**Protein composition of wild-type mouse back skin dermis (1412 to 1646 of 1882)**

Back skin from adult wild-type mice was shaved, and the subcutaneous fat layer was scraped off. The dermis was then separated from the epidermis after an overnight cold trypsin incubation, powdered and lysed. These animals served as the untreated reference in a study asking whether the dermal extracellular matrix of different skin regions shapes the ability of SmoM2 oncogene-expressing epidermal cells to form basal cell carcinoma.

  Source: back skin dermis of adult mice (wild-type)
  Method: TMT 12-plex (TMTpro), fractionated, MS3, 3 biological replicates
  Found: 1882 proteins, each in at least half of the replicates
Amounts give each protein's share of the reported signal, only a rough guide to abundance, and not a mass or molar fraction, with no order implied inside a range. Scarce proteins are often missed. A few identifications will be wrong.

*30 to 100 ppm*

| Symbol | Protein name |
| --- | --- |
| Ddt | D-dopachrome decarboxylase |
| Isyna1 | Inositol-3-phosphate synthase 1 |
| Lgals9 | Galectin-9 |
| Mrpl12 | Large ribosomal subunit protein bL12m |
| Oxr1 | Oxidation resistance protein 1 |
| Pals2 | Protein PALS2 |
| Rprd1b | Regulation of nuclear pre-mRNA domain-containing protein 1B |
| Rragd | Ras-related GTP-binding protein D |
| Tubb2b/Tubb2a | Tubulin beta-2B chain |
| Xpnpep2 | Xaa-Pro aminopeptidase 2 |
| Yars1 | Tyrosine--tRNA ligase, cytoplasmic |

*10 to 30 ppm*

| Symbol | Description |
| --- | --- |
| Aacs | Acetoacetyl-CoA synthetase |
| Abca9/Abca6 | ATP-binding cassette sub-family A member 9 |
| Abcb8 | Mitochondrial potassium channel ATP-binding subunit |
| Ablim1 | Actin-binding LIM protein 1 |
| Acaa1a/Acaa1b | 3-ketoacyl-CoA thiolase A, peroxisomal |
| Acsbg1 | Long-chain-fatty-acid--CoA ligase ACSBG1 |
| Actr1b | Beta-centractin |
| Acyp2 | Acylphosphatase-2 |
| Ada | Adenosine deaminase |
| Adpgk | ADP-dependent glucokinase |
| Adss2 | Adenylosuccinate synthetase isozyme 2 |
| Agl | Glycogen debranching enzyme |
| Agpat2 | 1-acyl-sn-glycerol-3-phosphate acyltransferase beta |
| Agpat4 | 1-acyl-sn-glycerol-3-phosphate acyltransferase delta |
| Ak2 | Adenylate kinase 2, mitochondrial |
| Aldoc | Fructose-bisphosphate aldolase C |
| Ambp | Protein AMBP |
| Ap3d1 | AP-3 complex subunit delta-1 |
| Apeh | Acylamino-acid-releasing enzyme |
| Apoa4 | Apolipoprotein A-IV |
| Apod | Apolipoprotein D |
| Arrb1/Arrb2 | Beta-arrestin-1 |
| Atad3a | ATPase family AAA domain-containing protein 3A |
| Atic | Bifunctional purine biosynthesis protein ATIC |
| Atp2a3 | Sarcoplasmic/endoplasmic reticulum calcium ATPase 3 |
| Atxn10 | Ataxin-10 |
| Avil | Advillin |
| Bckdhb | 2-oxoisovalerate dehydrogenase subunit beta, mitochondrial |
| Bpnt2 | Golgi-resident adenosine 3',5'-bisphosphate 3'-phosphatase |
| Bub3 | Mitotic checkpoint protein BUB3 |
| Cab39 | Calcium-binding protein 39 |
| Cadm2 | Cell adhesion molecule 2 |
| Calm3/Calm2/Calm1/… | Calmodulin-3 |
| Cav2 | Caveolin-2 |
| Cavin3 | Caveolae-associated protein 3 |
| Cdc42bpa | Serine/threonine-protein kinase MRCK alpha |
| Cdk5rap3 | CDK5 regulatory subunit-associated protein 3 |
| Clcc1 | Chloride channel CLIC-like protein 1 |
| Clec2d | C-type lectin domain family 2 member D |
| Clu | Clusterin |
| Cmpk1 | UMP-CMP kinase |
| Cnot1 | CCR4-NOT transcription complex subunit 1 |
| Colec12 | Collectin-12 |
| Creld2 | Protein disulfide isomerase Creld2 |
| Ctsa | Lysosomal protective protein |
| Ctsc | Dipeptidyl peptidase 1 |
| Cul3 | Cullin-3 |
| Cul5 | Cullin-5 |
| Cyp2b10 | Cytochrome P450 2B10 |
| Dbi | Acyl-CoA-binding protein |
| Dctn3 | Dynactin subunit 3 |
| Dctn4 | Dynactin subunit 4 |
| Ddx19a | ATP-dependent RNA helicase DDX19A |
| Ddx23 | Probable ATP-dependent RNA helicase DDX23 |
| Ddx42 | ATP-dependent RNA helicase DDX42 |
| Ddx46 | Probable ATP-dependent RNA helicase DDX46 |
| Deptor | DEP domain-containing mTOR-interacting protein |
| Dhodh | Dihydroorotate dehydrogenase (quinone), mitochondrial |
| Dhrs7b | Dehydrogenase/reductase SDR family member 7B |
| Diaph1 | Protein diaphanous homolog 1 |
| Dnajc9 | DnaJ homolog subfamily C member 9 |
| Dnm1l | Dynamin-1-like protein |
| Dnpep | Aspartyl aminopeptidase |
| Dock1 | Dedicator of cytokinesis protein 1 |
| Dpp3 | Dipeptidyl peptidase 3 |
| Eci2 | Enoyl-CoA delta isomerase 2 |
| Egfr | Epidermal growth factor receptor |
| Ehd3 | EH domain-containing protein 3 |
| Eif3j1/Eif3j2 | Eukaryotic translation initiation factor 3 subunit J-A |
| Eif6 | Eukaryotic translation initiation factor 6 |
| Elane | Neutrophil elastase |
| Emc2 | ER membrane protein complex subunit 2 |
| Emc3 | ER membrane protein complex subunit 3 |
| Eng | Endoglin |
| Epb41/Epb41l1 | Protein 4.1 |
| Ephx2 | Bifunctional epoxide hydrolase 2 |
| Eps15 | Epidermal growth factor receptor substrate 15 |
| Erlec1 | Endoplasmic reticulum lectin 1 |
| Fads6 | Fatty acid desaturase 6 |
| Fah | Fumarylacetoacetase |
| Fam20b | Glycosaminoglycan xylosylkinase |
| Farsb | Phenylalanine--tRNA ligase beta subunit |
| Fbxl20/Fbxl2 | F-box/LRR-repeat protein 20 |
| Fbxo2 | F-box only protein 2 |
| Fmo2 | Dimethylaniline monooxygenase [N-oxide-forming] 2 |
| Fubp1 | Far upstream element-binding protein 1 |
| Fv4 | Retrovirus-related Env polyprotein from Fv-4 locus |
| Ganc | Neutral alpha-glucosidase C |
| Gart | Trifunctional purine biosynthetic protein adenosine-3 |
| Gba1 | Lysosomal acid glucosylceramidase |
| Gc | Vitamin D-binding protein |
| Glb1 | Beta-galactosidase |
| Gmppb | Mannose-1-phosphate guanylyltransferase catalytic subunit beta |
| Gnao1 | Guanine nucleotide-binding protein G(o) subunit alpha |
| Gpld1 | Phosphatidylinositol-glycan-specific phospholipase D |
| Gsdma/Gsdma3 | Gasdermin-A |
| Gss | Glutathione synthetase |
| Gsta4 | Glutathione S-transferase A4 |
| Gstk1 | Glutathione S-transferase kappa 1 |
| Hagh | Hydroxyacylglutathione hydrolase, mitochondrial |
| Hk2 | Hexokinase-2 |
| Hnrnph2 | Heterogeneous nuclear ribonucleoprotein H2 |
| Hnrnpll | Heterogeneous nuclear ribonucleoprotein L-like |
| Hook3 | Protein Hook homolog 3 |
| Huwe1 | E3 ubiquitin-protein ligase HUWE1 |
| Ighg/Ighg2a | Ig gamma-2A chain C region, A allele |
| Ighg1 | Ig gamma-1 chain C region, membrane-bound form |
| Itga3 | Integrin alpha-3 |
| Itih3 | Inter-alpha-trypsin inhibitor heavy chain H3 |
| Itih4 | Inter alpha-trypsin inhibitor, heavy chain 4 |
| Kank2 | KN motif and ankyrin repeat domain-containing protein 2 |
| Kcp | Kielin/chordin-like protein |
| Kdelr3 | ER lumen protein-retaining receptor 3 |
| Lactb | Serine beta-lactamase-like protein LACTB, mitochondrial |
| Las1l | Ribosomal biogenesis protein LAS1L |
| Ldb3 | LIM domain-binding protein 3 |
| Letm1 | Mitochondrial proton/calcium exchanger protein |
| Lrrc15 | Leucine-rich repeat-containing protein 15 |
| Lrrc57 | Leucine-rich repeat-containing protein 57 |
| Lsm6 | U6 snRNA-associated Sm-like protein LSm6 |
| Lyn | Tyrosine-protein kinase Lyn |
| Man2c1 | Alpha-mannosidase 2C1 |
| Map2k1/Map2k2 | Dual specificity mitogen-activated protein kinase kinase 1 |
| Map3k20 | Mitogen-activated protein kinase kinase kinase 20 |
| Mapre2 | Microtubule-associated protein RP/EB family member 2 |
| Mcm2 | DNA replication licensing factor MCM2 |
| Mcu | Calcium uniporter protein, mitochondrial |
| Me2 | NAD-dependent malic enzyme, mitochondrial |
| Mgat1 | Alpha-1,3-mannosyl-glycoprotein 2-beta-N-acetylglucosaminyltransferase |
| Mmp2 | 72 kDa type IV collagenase |
| Mmp3 | Stromelysin-1 |
| Mogs | Mannosyl-oligosaccharide glucosidase |
| Mpdu1 | Mannose-P-dolichol utilization defect 1 protein |
| Mrc2 | C-type mannose receptor 2 |
| Mrpl37 | Large ribosomal subunit protein mL37 |
| Mrps23 | Small ribosomal subunit protein mS23 |
| Mrps27 | Small ribosomal subunit protein mS27 |
| Mvd | Diphosphomevalonate decarboxylase |
| Mybbp1a | Myb-binding protein 1A |
| Myo1e/Myo1f | Unconventional myosin-Ie |
| Myo1g | Unconventional myosin-Ig |
| Naga | Alpha-N-acetylgalactosaminidase |
| Ncln | BOS complex subunit NCLN |
| Necap2 | Adaptin ear-binding coat-associated protein 2 |
| Nfkb1 | Nuclear factor NF-kappa-B p105 subunit |
| Nqo2 | Ribosyldihydronicotinamide dehydrogenase [quinone] |
| Nrdc | Nardilysin |
| Nsun2 | RNA cytosine C(5)-methyltransferase NSUN2 |
| Nudt21 | Cleavage and polyadenylation specificity factor subunit 5 |
| Oplah | 5-oxoprolinase |
| Oxsr1 | Serine/threonine-protein kinase OSR1 |
| Padi2 | Protein-arginine deiminase type-2 |
| Pbdc1 | Protein PBDC1 |
| Pcca | Propionyl-CoA carboxylase alpha chain, mitochondrial |
| Pcyox1 | Prenylcysteine oxidase 1 |
| Pdk3 | [Pyruvate dehydrogenase (acetyl-transferring)] kinase isozyme 3, mitochondrial |
| Pds5b | Sister chromatid cohesion protein PDS5 homolog B |
| Pfdn6 | Prefoldin subunit 6 |
| Pgam5 | Serine/threonine-protein phosphatase PGAM5, mitochondrial |
| Pgap1 | GPI inositol-deacylase |
| Pgrmc2 | Membrane-associated progesterone receptor component 2 |
| Pi4ka | Phosphatidylinositol 4-kinase alpha |
| Pithd1 | PITH domain-containing protein 1 |
| Pla2g4a | Cytosolic phospholipase A2 |
| Plin3 | Perilipin-3 |
| Podn | Podocan |
| Polr2a | DNA-directed RNA polymerase II subunit RPB1 |
| Ppa1 | Inorganic pyrophosphatase |
| Ppp6c | Serine/threonine-protein phosphatase 6 catalytic subunit |
| Prpf40a | Pre-mRNA-processing factor 40 homolog A |
| Ptcd2 | Pentatricopeptide repeat-containing protein 2, mitochondrial |
| Ptk7 | Inactive tyrosine-protein kinase 7 |
| Ptpn6 | Tyrosine-protein phosphatase non-receptor type 6 |
| Pxn | Paxillin |
| Q91V76 | Ester hydrolase C11orf54 homolog |
| Rasa1 | Ras GTPase-activating protein 1 |
| Rbmxl1/Rbmx | RNA binding motif protein, X-linked-like-1 |
| Rela | Transcription factor p65 |
| Rims1 | Regulating synaptic membrane exocytosis protein 1 |
| Rock2 | Rho-associated protein kinase 2 |
| Rps14 | Small ribosomal subunit protein uS11 |
| Rtcb | RNA-splicing ligase RtcB homolog |
| Rtn2 | Reticulon-2 |
| Samd9l | Sterile alpha motif domain-containing protein 9-like |
| Sdr16c5 | Epidermal retinol dehydrogenase 2 |
| Sec24c | SEC24 homolog C, COPII coat complex component |
| Sec63 | Translocation protein SEC63 homolog |
| Septin10 | Septin-10 |
| Septin9 | Septin-9 |
| Sgsh | Heparan N-sulfatase |
| Skic8 | Superkiller complex protein 8 |
| Smarcb1 | SWI/SNF-related matrix-associated actin-dependent regulator of chromatin subfamily B member 1 |
| Smchd1 | Structural maintenance of chromosomes flexible hinge domain-containing protein 1 |
| Snca | Alpha-synuclein |
| Snx27 | Sorting nexin-27 |
| Snx9 | Sorting nexin-9 |
| Srm | Spermidine synthase |
| Srrt | Serrate RNA effector molecule homolog |
| Srsf3 | Serine/arginine-rich splicing factor 3 |
| Stam | Signal transducing adapter molecule 1 |
| Stk4/Stk3 | Serine/threonine-protein kinase 4 |
| Tap1 | Antigen peptide transporter 1 |
| Tfrc | Transferrin receptor protein 1 |
| Thumpd1 | THUMP domain-containing protein 1 |
| Timm44 | Mitochondrial import inner membrane translocase subunit TIM44 |
| Tjp1 | Tight junction protein 1 |
| Tjp2 | Tight junction protein 2 |
| Tns2 | Tensin-2 |
| Trappc3 | Trafficking protein particle complex subunit 3 |
| Tuba4a | Tubulin alpha-4A chain |
| U2af2 | Splicing factor U2AF 65 kDa subunit |
| Ube2k | Ubiquitin-conjugating enzyme E2 K |
| Ube2n | Ubiquitin-conjugating enzyme E2 N |
| Unc45a | Protein unc-45 homolog A |
| Usp14 | Ubiquitin carboxyl-terminal hydrolase 14 |
| Usp9x | Ubiquitin carboxyl-terminal hydrolase 9X |
| Vapa/Vapb | Vesicle-associated membrane protein-associated protein A |
| Vit | Vitrin |
| Vps4b/Vps4a/Fignl1 | Vacuolar protein sorting-associated protein 4B |
| Wars1 | Tryptophan--tRNA ligase, cytoplasmic |
| Washc5 | WASH complex subunit 5 |
| Wdr26 | WD repeat-containing protein 26 |
| Xpot | Exportin-T |
| Znf512 | Zinc finger protein 512 |